## H3-3B Histone H3 in Equus caballus [A0A9R1SHG0]

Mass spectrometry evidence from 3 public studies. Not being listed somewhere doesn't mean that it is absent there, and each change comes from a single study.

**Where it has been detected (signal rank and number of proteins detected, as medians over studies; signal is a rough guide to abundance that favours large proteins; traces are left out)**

* yolk sac fluid: #140 of 660 (1 study)
* synovial fluid: #320 of 670 (1 study)

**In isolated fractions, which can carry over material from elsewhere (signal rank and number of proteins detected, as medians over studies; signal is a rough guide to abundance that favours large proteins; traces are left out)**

* superficial digital flexor tendon, interfascicular matrix: #64 of 370 (1 study)
* superficial digital flexor tendon, fascicles: #58 of 230 (1 study)